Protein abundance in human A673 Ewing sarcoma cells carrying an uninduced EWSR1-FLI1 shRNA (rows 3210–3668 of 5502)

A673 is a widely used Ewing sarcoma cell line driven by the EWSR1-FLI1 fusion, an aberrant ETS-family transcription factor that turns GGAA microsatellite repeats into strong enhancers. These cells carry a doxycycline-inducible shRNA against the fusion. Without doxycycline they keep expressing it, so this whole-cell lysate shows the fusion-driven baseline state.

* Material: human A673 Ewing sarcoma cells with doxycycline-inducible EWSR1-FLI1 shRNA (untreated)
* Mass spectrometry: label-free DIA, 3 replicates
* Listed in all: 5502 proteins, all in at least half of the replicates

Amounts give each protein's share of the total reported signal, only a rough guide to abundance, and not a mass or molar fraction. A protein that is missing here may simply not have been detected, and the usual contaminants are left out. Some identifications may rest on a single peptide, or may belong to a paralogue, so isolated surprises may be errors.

gene name	description	amount (ppm)
NDC1	Nucleoporin NDC1	19
BROX	BRO1 domain-containing protein BROX	19
NCOR1	Nuclear receptor corepressor 1	19
SFXN3	Sideroflexin-3	19
NACC1	Nucleus accumbens-associated protein 1	19
UTP18	U3 small nucleolar RNA-associated protein 18 homolog	19
GALNS	N-acetylgalactosamine-6-sulfatase	19
B4GAT1	Beta-1,4-glucuronyltransferase 1	18
UBAP2	Ubiquitin-associated protein 2	18
CADM4	Cell adhesion molecule 4	18
LARP4B	La-related protein 4B	18
SRP19	Signal recognition particle 19 kDa protein	18
SLC25A10	Mitochondrial dicarboxylate carrier	18
THOC3	THO complex subunit 3	18
CTNNA2	Catenin alpha-2	18
AKAP17A	A-kinase anchor protein 17A	18
UBE2G2	Ubiquitin-conjugating enzyme E2 G2	18
NDRG2	Protein NDRG2	18
RAB3B	Ras-related protein Rab-3B	18
CCDC28A	Coiled-coil domain-containing protein 28A	18
NEU2	Sialidase-2	18
PEX5	Peroxisomal targeting signal 1 receptor	18
ITGA1	Integrin alpha-1	18
LSM12	Protein LSM12	18
WASF2	Actin-binding protein WASF2	18
CSTF2	Cleavage stimulation factor subunit 2	18
ABCC1	Multidrug resistance-associated protein 1	18
IRF2BP1	Interferon regulatory factor 2-binding protein 1	18
AARSD1	Alanyl-tRNA editing protein Aarsd1	18
EPN1	Epsin-1	18
PYCR2	Pyrroline-5-carboxylate reductase 2	18
ZC3H4	Zinc finger CCCH domain-containing protein 4	18
FABP5	Fatty acid-binding protein 5	18
CYB5R1	NADH-cytochrome b5 reductase 1	18
CEP131	Centrosomal protein of 131 kDa	18
SNX27	Sorting nexin-27	18
CDKAL1	Threonylcarbamoyladenosine tRNA methylthiotransferase	18
NFU1	NFU1 iron-sulfur cluster scaffold homolog, mitochondrial	18
STX8	Syntaxin-8	18
MORC3	MORC family CW-type zinc finger protein 3	18
FOXK1	Forkhead box protein K1	18
MTPAP	Poly(A) RNA polymerase, mitochondrial	18
SNX12	Sorting nexin-12	18
RPS6KA4	Ribosomal protein S6 kinase alpha-4	18
BOLA2	BolA-like protein 2	18
CARHSP1	Calcium-regulated heat-stable protein 1	18
NUDT3	Diphosphoinositol polyphosphate phosphohydrolase 1	18
PPM1A	Protein phosphatase 1A	18
TXNDC17	Thioredoxin domain-containing protein 17	18
TRAPPC4	Trafficking protein particle complex subunit 4	18
PLA2G4A	Cytosolic phospholipase A2	18
ERG28	Ergosterol biosynthetic protein 28 homolog	18
DOCK1	Dedicator of cytokinesis protein 1	18
CCDC88C	Protein Daple	18
IPO8	Importin-8	18
ANKRD35	Ankyrin repeat domain-containing protein 35	18
RAB6C	Ras-related protein Rab-6C	18
PIBF1	Progesterone-induced-blocking factor 1	18
EIF2D	Eukaryotic translation initiation factor 2D	18
STK39	STE20/SPS1-related proline-alanine-rich protein kinase	18
NME3	Nucleoside diphosphate kinase 3	18
ANKRD11	Ankyrin repeat domain-containing protein 11	18
DGKZ	Diacylglycerol kinase zeta	18
VPS35L	VPS35 endosomal protein-sorting factor-like	18
UPF2	Regulator of nonsense transcripts 2	18
TUT4	Terminal uridylyltransferase 4	18
SLAIN2	SLAIN motif-containing protein 2	18
TTC14	Tetratricopeptide repeat protein 14	18
FNTB	Protein farnesyltransferase subunit beta	18
ATP2C1	Calcium-transporting ATPase type 2C member 1	18
RIC1	Guanine nucleotide exchange factor subunit RIC1	18
SAMD4B	Protein Smaug homolog 2	18
GADD45GIP1	Large ribosomal subunit protein mL64	18
EXOC6B	Exocyst complex component 6B	18
NBN	Nibrin	18
SPC25	Kinetochore protein Spc25	18
CKAP2	Cytoskeleton-associated protein 2	18
RBM5	RNA-binding protein 5	18
CMTR1	Cap-specific mRNA (nucleoside-2'-O-)-methyltransferase 1	18
BPHL	Serine hydrolase BPHL	18
GUSB	Beta-glucuronidase	18
NUP54	Nucleoporin p54	18
SNRPB	Small nuclear ribonucleoprotein-associated proteins B and B'	17
SMG1	Serine/threonine-protein kinase SMG1	17
CLPB	Mitochondrial disaggregase	17
SGTB	Small glutamine-rich tetratricopeptide repeat-containing protein beta	17
GSK3A	Glycogen synthase kinase-3 alpha	17
SMG8	Nonsense-mediated mRNA decay factor SMG8	17
FAM3C	Protein FAM3C	17
RIDA	2-iminobutanoate/2-iminopropanoate deaminase	17
TMEM70	Transmembrane protein 70, mitochondrial	17
SOWAHC	Ankyrin repeat domain-containing protein SOWAHC	17
NHERF2	Na(+)/H(+) exchange regulatory cofactor NHE-RF2	17
NEFL	Neurofilament light polypeptide	17
PIH1D1	PIH1 domain-containing protein 1	17
MCM3AP	Germinal-center associated nuclear protein	17
WDR11	WD repeat-containing protein 11	17
ARHGEF17	Rho guanine nucleotide exchange factor 17	17
NMD3	60S ribosomal export protein NMD3	17
OXA1L	Mitochondrial inner membrane protein OXA1L	17
LAMTOR1	Ragulator complex protein LAMTOR1	17
AP1S2	AP-1 complex subunit sigma-2	17
MRPS6	Small ribosomal subunit protein bS6m	17
SH3D19	SH3 domain-containing protein 19	17
PLS1	Plastin-1	17
THBS1	Thrombospondin-1	17
C11orf98	Uncharacterized protein C11orf98	17
FRG1	Protein FRG1	17
TPPP	Tubulin polymerization-promoting protein	17
HYPK	Huntingtin-interacting protein K	17
PDF	Peptide deformylase, mitochondrial	17
TXNDC12	Thioredoxin domain-containing protein 12	17
ITGB5	Integrin beta-5	17
ASF1B	Histone chaperone ASF1B	17
MPEG1	Macrophage-expressed gene 1 protein	17
ACAA1	3-ketoacyl-CoA thiolase, peroxisomal	17
CDIPT	CDP-diacylglycerol--inositol 3-phosphatidyltransferase	17
PRAF2	PRA1 family protein 2	17
C11orf68	UPF0696 protein C11orf68	17
ARID1B	AT-rich interactive domain-containing protein 1B	17
SIRT1	NAD-dependent protein deacetylase sirtuin-1	17
TRAPPC3	Trafficking protein particle complex subunit 3	17
HDAC6	Protein deacetylase HDAC6	17
CNPY2	Protein canopy homolog 2	17
VIPAS39	Spermatogenesis-defective protein 39 homolog	17
RPE65	Retinoid isomerohydrolase	17
TBC1D23	TBC1 domain family member 23	17
RBM19	Probable RNA-binding protein 19	17
MEPCE	7SK snRNA methylphosphate capping enzyme	17
CARMIL2	Capping protein, Arp2/3 and myosin-I linker protein 2	17
BAG5	BAG family molecular chaperone regulator 5	17
EPHA3	Ephrin type-A receptor 3	17
NOC3L	Nucleolar complex protein 3 homolog	17
EXOSC4	Exosome complex component RRP41	17
SLFN5	Schlafen family member 5	17
MT-ND5	NADH-ubiquinone oxidoreductase chain 5	17
FCSK	L-fucose kinase	17
PELO	Protein pelota homolog	17
PALS1	Protein PALS1	17
WDFY4	WD repeat- and FYVE domain-containing protein 4	17
AS3MT	Arsenite methyltransferase	17
ANKRD17	Ankyrin repeat domain-containing protein 17	17
HLTF	Helicase-like transcription factor	17
TRIR	Telomerase RNA component interacting RNase	17
RUSF1	RUS family member 1	17
TBC1D13	TBC1 domain family member 13	17
INTS13	Integrator complex subunit 13	17
SORT1	Sortilin	17
CENPK	Centromere protein K	16
GAP43	Neuromodulin	16
QRICH1	Transcriptional regulator QRICH1	16
ERMP1	Endoplasmic reticulum metallopeptidase 1	16
ARHGAP30	Rho GTPase-activating protein 30	16
NCBP3	Nuclear cap-binding protein subunit 3	16
SERPINE2	Glia-derived nexin	16
ELOA	Elongin-A	16
ELP4	Elongator complex protein 4	16
FYTTD1	UAP56-interacting factor	16
CNOT7	CCR4-NOT transcription complex subunit 7	16
H2AC21	Histone H2A type 2-B	16
RAB3D	Ras-related protein Rab-3D	16
DNMBP	Dynamin-binding protein	16
TIMELESS	Protein timeless homolog	16
MAPK14	Mitogen-activated protein kinase 14	16
RBM42	RNA-binding protein 42	16
NCDN	Neurochondrin	16
TBC1D24	TBC1 domain family member 24	16
ARL2BP	ADP-ribosylation factor-like protein 2-binding protein	16
NEK10	Serine/threonine-protein kinase Nek10	16
TMEM230	Transmembrane protein 230	16
MAGED1	Melanoma-associated antigen D1	16
STK3	Serine/threonine-protein kinase 3	16
NFKBIB	NF-kappa-B inhibitor beta	16
COX7A2	Cytochrome c oxidase subunit 7A2, mitochondrial	16
ATG9A	Autophagy-related protein 9A	16
EPN3	Epsin-3	16
PCSK6	Proprotein convertase subtilisin/kexin type 6	16
PUS7	Pseudouridylate synthase 7 homolog	16
KNTC1	Kinetochore-associated protein 1	16
RIOK1	Serine/threonine-protein kinase RIO1	16
TOM1	Target of Myb1 membrane trafficking protein	16
EBP	3-beta-hydroxysteroid-Delta(8),Delta(7)-isomerase	16
SCP2	Sterol carrier protein 2	16
ERCC2	General transcription and DNA repair factor IIH helicase subunit XPD	16
ORC4	Origin recognition complex subunit 4	16
ZFPL1	Zinc finger protein-like 1	16
LPCAT2	Lysophosphatidylcholine acyltransferase 2	16
PTDSS1	Phosphatidylserine synthase 1	16
SERPINA5	Plasma serine protease inhibitor	16
CEP192	Centrosomal protein of 192 kDa	16
MGME1	Mitochondrial genome maintenance exonuclease 1	16
DNAJB6	DnaJ homolog subfamily B member 6	16
GALNT3	Polypeptide N-acetylgalactosaminyltransferase 3	16
TOLLIP	Toll-interacting protein	16
ADI1	Acireductone dioxygenase	16
APOBEC3C	DNA dC->dU-editing enzyme APOBEC-3C	16
FBXO3	F-box only protein 3	16
CCDC43	Coiled-coil domain-containing protein 43	16
DLC1	Rho GTPase-activating protein 7	16
WASF1	Actin-binding protein WASF1	16
IFIT5	Interferon-induced protein with tetratricopeptide repeats 5	16
DAGLB	Diacylglycerol lipase-beta	16
CEP97	Centrosomal protein of 97 kDa	16
RDH14	Retinol dehydrogenase 14	16
MAOA	Amine oxidase [flavin-containing] A	16
FYCO1	FYVE and coiled-coil domain-containing protein 1	16
UNG	Uracil-DNA glycosylase	16
BCL2L13	Bcl-2-like protein 13	16
MVK	Mevalonate kinase	16
PPP1R9B	Neurabin-2	16
SRPK2	SRSF protein kinase 2	16
PSMC3IP	Homologous-pairing protein 2 homolog	16
THUMPD3	tRNA (guanine(6)-N(2))-methyltransferase THUMP3	16
CYFIP2	Cytoplasmic FMR1-interacting protein 2	16
ZNF622	Cytoplasmic 60S subunit biogenesis factor ZNF622	16
NDUFB3	NADH dehydrogenase [ubiquinone] 1 beta subcomplex subunit 3	16
ARG1	Arginase-1	16
ARMC8	Armadillo repeat-containing protein 8	15
GPX4	Phospholipid hydroperoxide glutathione peroxidase GPX4	15
TOR1A	Torsin-1A	15
WFS1	Wolframin	15
TOMM7	Mitochondrial import receptor subunit TOM7 homolog	15
ZNF444	Zinc finger protein 444	15
LSG1	Large subunit GTPase 1 homolog	15
THNSL1	Threonine synthase-like 1	15
ZCCHC8	Zinc finger CCHC domain-containing protein 8	15
IRF2BPL	Probable E3 ubiquitin-protein ligase IRF2BPL	15
NT5DC2	5'-nucleotidase domain-containing protein 2	15
GPX8	Probable glutathione peroxidase 8	15
MARK3	MAP/microtubule affinity-regulating kinase 3	15
NCBP2	Nuclear cap-binding protein subunit 2	15
BRAT1	Integrator complex assembly factor BRAT1	15
AP3S1	AP-3 complex subunit sigma-1	15
GSTK1	Glutathione S-transferase kappa 1	15
EYA3	Protein phosphatase EYA3	15
NOP10	H/ACA ribonucleoprotein complex subunit 3	15
NDUFS4	NADH dehydrogenase [ubiquinone] iron-sulfur protein 4, mitochondrial	15
UFC1	Ubiquitin-fold modifier-conjugating enzyme 1	15
IRF2BP2	Interferon regulatory factor 2-binding protein 2	15
WDR46	WD repeat-containing protein 46	15
THEM6	Protein THEM6	15
TP53BP2	Apoptosis-stimulating of p53 protein 2	15
UTP6	U3 small nucleolar RNA-associated protein 6 homolog	15
USP19	Ubiquitin carboxyl-terminal hydrolase 19	15
CRELD1	Protein disulfide isomerase CRELD1	15
NIPSNAP3A	Protein NipSnap homolog 3A	15
MAP4K5	Mitogen-activated protein kinase kinase kinase kinase 5	15
ZNFX1	NFX1-type zinc finger-containing protein 1	15
PURB	Transcriptional regulator protein Pur-beta	15
ESCO2	N-acetyltransferase ESCO2	15
VPS25	Vacuolar protein-sorting-associated protein 25	15
GCLC	Glutamate--cysteine ligase catalytic subunit	15
RNF214	RING finger protein 214	15
MRPS25	Small ribosomal subunit protein mS25	15
HS2ST1	Heparan sulfate 2-O-sulfotransferase 1	15
ATRN	Attractin	15
TRNT1	CCA tRNA nucleotidyltransferase 1, mitochondrial	15
S100A13	Protein S100-A13	15
UQCRB	Cytochrome b-c1 complex subunit 7	15
NEU1	Sialidase-1	15
SLC41A3	Solute carrier family 41 member 3	15
SPAG7	Sperm-associated antigen 7	15
PLCH1	1-phosphatidylinositol 4,5-bisphosphate phosphodiesterase eta-1	15
RAB23	Ras-related protein Rab-23	15
FBXL18	F-box/LRR-repeat protein 18	15
PPIE	Peptidyl-prolyl cis-trans isomerase E	15
B2M	Beta-2-microglobulin	15
DNMT3A	DNA (cytosine-5)-methyltransferase 3A	15
APOL2	Apolipoprotein L2	15
SSU72	RNA polymerase II subunit A C-terminal domain phosphatase SSU72	15
SAP30BP	SAP30-binding protein	15
STXBP3	Syntaxin-binding protein 3	15
MRPS15	Small ribosomal subunit protein uS15m	15
ZNF385A	Zinc finger protein 385A	15
CUEDC2	CUE domain-containing protein 2	15
TMEM11	Transmembrane protein 11, mitochondrial	15
GNPAT	Dihydroxyacetone phosphate acyltransferase	15
OLFML3	Olfactomedin-like protein 3	15
MANF	Mesencephalic astrocyte-derived neurotrophic factor	15
CD163L1	Scavenger receptor cysteine-rich type 1 protein M160	15
IPO11	Importin-11	15
DHRS7	Dehydrogenase/reductase SDR family member 7	15
PCLO	Protein piccolo	15
METTL1	tRNA (guanine-N(7)-)-methyltransferase	15
MSI2	RNA-binding protein Musashi homolog 2	15
PCGF6	Polycomb group RING finger protein 6	15
PRNP	Major prion protein	15
CD46	Membrane cofactor protein	15
MEAK7	MTOR-associated protein MEAK7	15
BUD31	Protein BUD31 homolog	15
BDH2	Dehydrogenase/reductase SDR family member 6	15
WDR44	WD repeat-containing protein 44	15
SNRPC	U1 small nuclear ribonucleoprotein C	14
MTMR9	Myotubularin-related protein 9	14
CNBP	CCHC-type zinc finger nucleic acid binding protein	14
CNTRL	Centriolin	14
MRPL43	Large ribosomal subunit protein mL43	14
RABGAP1L	Rab GTPase-activating protein 1-like	14
RABGGTA	Geranylgeranyl transferase type-2 subunit alpha	14
FOXRED1	FAD-dependent oxidoreductase domain-containing protein 1	14
ASPSCR1	Tether containing UBX domain for GLUT4	14
HELZ	Probable helicase with zinc finger domain	14
CDCA8	Borealin	14
GAPDHS	Glyceraldehyde-3-phosphate dehydrogenase, testis-specific	14
CTDP1	RNA polymerase II subunit A C-terminal domain phosphatase	14
TERF2IP	Telomeric repeat-binding factor 2-interacting protein 1	14
IFITM3	Interferon-induced transmembrane protein 3	14
ATP1B1	Sodium/potassium-transporting ATPase subunit beta-1	14
PLCH2	1-phosphatidylinositol 4,5-bisphosphate phosphodiesterase eta-2	14
WRNIP1	ATPase WRNIP1	14
GSTT1	Glutathione S-transferase theta-1	14
VKORC1	Vitamin K epoxide reductase complex subunit 1	14
TBL1X	F-box-like/WD repeat-containing protein TBL1X	14
CWF19L2	CWF19-like protein 2	14
NUBP1	Cytosolic Fe-S cluster assembly factor NUBP1	14
DCBLD2	Discoidin, CUB and LCCL domain-containing protein 2	14
OVCA2	Esterase OVCA2	14
QSOX2	Sulfhydryl oxidase 2	14
SYNGR2	Synaptogyrin-2	14
TMX4	Thioredoxin-related transmembrane protein 4	14
UTP15	U3 small nucleolar RNA-associated protein 15 homolog	14
XXYLT1	Xyloside xylosyltransferase 1	14
BACC1	BPTF-associated chromatin complex component 1	14
MT-ND1	NADH-ubiquinone oxidoreductase chain 1	14
ANXA4	Annexin A4	14
MAPRE2	Microtubule-associated protein RP/EB family member 2	14
CWC22	Pre-mRNA-splicing factor CWC22 homolog	14
CTCF	Transcriptional repressor CTCF	14
PEF1	Peflin	14
RNASEH2A	Ribonuclease H2 subunit A	14
ATAD3B	ATPase family AAA domain-containing protein 3B	14
PREPL	Prolyl endopeptidase-like	14
MMRN2	Multimerin-2	14
BDH1	D-beta-hydroxybutyrate dehydrogenase, mitochondrial	14
TPBG	Trophoblast glycoprotein	14
PDXP	Chronophin	14
TRAF6	TNF receptor-associated factor 6	14
RBBP9	Serine hydrolase RBBP9	14
DHPS	Deoxyhypusine synthase	14
CRBN	Protein cereblon	14
CDC20	Cell division cycle protein 20 homolog	14
MAD1L1	Mitotic spindle assembly checkpoint protein MAD1	14
PCBD1	Pterin-4-alpha-carbinolamine dehydratase	14
TTL	Tubulin--tyrosine ligase	14
CD47	Leukocyte surface antigen CD47	14
PRKAR1B	cAMP-dependent protein kinase type I-beta regulatory subunit	14
MCAT	Malonyl-CoA-acyl carrier protein transacylase, mitochondrial	14
SORL1	Sortilin-related receptor	14
ELOVL1	Very long chain fatty acid elongase 1	14
DDX52	Probable ATP-dependent RNA helicase DDX52	14
FBXO28	F-box only protein 28	14
PYGL	Glycogen phosphorylase, liver form	14
EXOC8	Exocyst complex component 8	14
PCYT2	Ethanolamine-phosphate cytidylyltransferase	14
PTGFRN	Prostaglandin F2 receptor negative regulator	14
EIF1AX	Eukaryotic translation initiation factor 1A, X-chromosomal	14
GOSR1	Golgi SNAP receptor complex member 1	14
UBA52	Ubiquitin-ribosomal protein eL40 fusion protein	14
GTF2E2	Transcription initiation factor IIE subunit beta	14
BUD23	18S rRNA (guanine-N(7))-methyltransferase	14
SDAD1	Protein SDA1 homolog	14
SEPTIN5	Septin-5	14
MAP2K3	Dual specificity mitogen-activated protein kinase kinase 3	14
VPS53	Vacuolar protein sorting-associated protein 53 homolog	14
XRCC1	DNA repair protein XRCC1	14
CUSTOS	Protein CUSTOS	14
PALB2	Partner and localizer of BRCA2	14
PXN	Paxillin	14
ARHGEF18	Rho guanine nucleotide exchange factor 18	14
NFIC	Nuclear factor 1 C-type	14
PPOX	Protoporphyrinogen oxidase	14
GABARAPL2	Gamma-aminobutyric acid receptor-associated protein-like 2	14
AARS2	Alanine--tRNA ligase, mitochondrial	14
ASCC2	Activating signal cointegrator 1 complex subunit 2	14
TSEN15	tRNA-splicing endonuclease subunit Sen15	14
GPC4	Glypican-4	14
RPS19BP1	Active regulator of SIRT1	14
NSD2	Histone-lysine N-methyltransferase NSD2	14
KRI1	Protein KRI1 homolog	14
LEO1	RNA polymerase-associated protein LEO1	14
PRMT8	Protein arginine N-methyltransferase 8	14
COL6A2	Collagen alpha-2(VI) chain	14
PDLIM1	PDZ and LIM domain protein 1	14
ALG3	Dol-P-Man:Man(5)GlcNAc(2)-PP-Dol alpha-1,3-mannosyltransferase	14
SH3KBP1	SH3 domain-containing kinase-binding protein 1	14
ZC3HC1	Zinc finger C3HC-type protein 1	14
LCLAT1	Lysocardiolipin acyltransferase 1	14
MGA	MAX gene-associated protein	14
ARFGEF1	Brefeldin A-inhibited guanine nucleotide-exchange protein 1	14
TONSL	Tonsoku-like protein	14
ABLIM1	Actin-binding LIM protein 1	13
TGOLN2	Trans-Golgi network integral membrane protein 2	13
MADD	MAP kinase-activating death domain protein	13
TTK	Dual specificity protein kinase TTK	13
ANKMY2	Ankyrin repeat and MYND domain-containing protein 2	13
LIMS1	LIM and senescent cell antigen-like-containing domain protein 1	13
PDCD2L	Programmed cell death protein 2-like	13
EMILIN2	EMILIN-2	13
HSDL1	Inactive hydroxysteroid dehydrogenase-like protein 1	13
AGTRAP	Type-1 angiotensin II receptor-associated protein	13
GLT8D1	Glycosyltransferase 8 domain-containing protein 1	13
PCLAF	PCNA-associated factor	13
TRIM56	E3 ubiquitin-protein ligase TRIM56	13
DNPH1	5-hydroxymethyl-dUMP N-hydrolase	13
DEGS1	Sphingolipid delta(4)-desaturase DES1	13
SOD1	Superoxide dismutase [Cu-Zn]	13
CMBL	Carboxymethylenebutenolidase homolog	13
ALG1	Chitobiosyldiphosphodolichol beta-mannosyltransferase	13
NUMB	Protein numb homolog	13
LIPA	Lysosomal acid lipase/cholesteryl ester hydrolase	13
TARS3	Threonine--tRNA ligase 2, cytoplasmic	13
KRTCAP2	Dolichyl-diphosphooligosaccharide--protein glycosyltransferase subunit KCP2	13
SQSTM1	Sequestosome-1	13
EMC7	Endoplasmic reticulum membrane protein complex subunit 7	13
TRIM5	Tripartite motif-containing protein 5	13
INTS6	Integrator complex subunit 6	13
POLB	DNA polymerase beta	13
TRIM23	E3 ubiquitin-protein ligase TRIM23	13
CUX1	Homeobox protein cut-like 1	13
SCAF11	Protein SCAF11	13
ZBED1	E3 SUMO-protein ligase ZBED1	13
DMAC1	Distal membrane-arm assembly complex protein 1	13
FNBP1L	Formin-binding protein 1-like	13
ARL6IP5	PRA1 family protein 3	13
SYNRG	Synergin gamma	13
AACS	Acetoacetyl-CoA synthetase	13
MRPL33	Large ribosomal subunit protein bL33m	13
FHL2	Four and a half LIM domains protein 2	13
RBM34	RNA-binding protein 34	13
TXNDC9	Thioredoxin domain-containing protein 9	13
CSTF2T	Cleavage stimulation factor subunit 2 tau variant	13
PTPRB	Receptor-type tyrosine-protein phosphatase beta	13
KCMF1	E3 ubiquitin-protein ligase KCMF1	13
LRRC57	Leucine-rich repeat-containing protein 57	13
TOM1L2	TOM1-like protein 2	13
SUGP1	SURP and G-patch domain-containing protein 1	13
SLC4A1	Band 3 anion transport protein	13
MYO1G	Unconventional myosin-Ig	13
HEBP1	Heme-binding protein 1	13
HS1BP3	HCLS1-binding protein 3	13
NPTN	Neuroplastin	13
COIL	Coilin	13
TAF1A	TATA box-binding protein-associated factor RNA polymerase I subunit A	13
CDK5	Cyclin-dependent kinase 5	13
DCLK1	Serine/threonine-protein kinase DCLK1	13
EPM2AIP1	EPM2A-interacting protein 1	13
SPATA16	Spermatogenesis-associated protein 16	13
OGFOD1	Prolyl 3-hydroxylase OGFOD1	13
GMFB	Glia maturation factor beta	13
CADM2	Cell adhesion molecule 2	13
MT-ATP8	ATP synthase F(0) complex subunit 8	13
CDH1	Cadherin-1	13
ITCH	E3 ubiquitin-protein ligase Itchy homolog	13
CACUL1	CDK2-associated and cullin domain-containing protein 1	13
SOD2	Superoxide dismutase [Mn], mitochondrial	13
MAB21L4	Protein mab-21-like 4	13
REEP6	Receptor expression-enhancing protein 6	13
KMT2B	Histone-lysine N-methyltransferase 2B	13
PLXDC2	Plexin domain-containing protein 2	13